== Sus scrofa IDE – Insulin degrading enzyme ==

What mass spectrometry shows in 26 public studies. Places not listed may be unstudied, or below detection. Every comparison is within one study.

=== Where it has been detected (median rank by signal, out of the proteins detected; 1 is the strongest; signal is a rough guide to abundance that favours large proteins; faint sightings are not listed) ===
liver [no. 230 of 5600 (1 study)]
anterior pituitary cells [no. 290 of 6400 (1 study)]
pancreatic ductal organoids [no. 700 of 8300 (1 study)]
sperm [no. 380 of 1300 (1 study)]
stomach pylorus [no. 840 of 3000 (1 study)]
distal colon [no. 900 of 3200 (1 study)]
IPEC-J2 cells [no. 770 of 2000 (1 study)]
pancreas [no. 1400 of 6500 (2 studies, 1200 to 1500)]
jejunum (Sus scrofa domesticus with Porcine epidemic diarrhea virus) [no. 630 of 1300 (1 study)]
jejunum [no. 650 of 1300 (1 study)]
left atrium [no. 1300 of 5200 (1 study)]
endometrium [no. 1400 of 5100 (1 study)]
right atrium [no. 1400 of 5200 (1 study)]
left ventricle [no. 1400 of 5000 (1 study)]
right ventricle [no. 1500 of 5000 (1 study)]
kidney [no. 1200 of 3300 (1 study)]
pituitary gland [no. 1700 of 6400 (1 study)]
duodenum [no. 1300 of 3500 (1 study)]
ileum [no. 1300 of 3300 (1 study)]
heart [no. 1100 of 2400 (1 study)]
lung [no. 1900 of 6100 (1 study)]
oocytes [no. 1000 of 1700 (1 study)]
peripheral blood mononuclear cells [no. 1300 of 2800 (1 study)]
granulosa cells [no. 1600 of 3700 (2 studies, 1100 to 2000)]
skeletal muscle [no. 1400 of 3000 (1 study)]
IPEC-J2 cells (Sus scrofa with Salmonella enterica) [no. 1200 of 2100 (1 study)]
longissimus dorsi muscle [no. 1900 of 5100 (1 study)]
sperm [no. 1100 of 1700 (1 study)]
heart left ventricle [no. 1600 of 3500 (1 study)]
fermented sausage (Sus scrofa with Lactococcus lactis) [no. 1200 of 1900 (1 study)]
jejunum [no. 1600 of 3500 (1 study)]
cerebral cortex [no. 2000 of 4600 (1 study)]
stomach fundus [no. 1500 of 2400 (1 study)]
cecum [no. 2000 of 3500 (1 study)]
lung [no. 2500 of 4600 (1 study)]
caudate nucleus [no. 2600 of 5100 (1 study)]
proximal colon [no. 2400 of 3500 (1 study)]

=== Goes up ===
6 months vs 0 months old, large-body Lijiang pigs — longissimus dorsi muscle of large-body Lijiang pigs — 1.6-fold (n=3)
6 months vs 0 months old, small-body Lijiang pigs — longissimus dorsi muscle of small-body Lijiang pigs — 1.8-fold (n=3)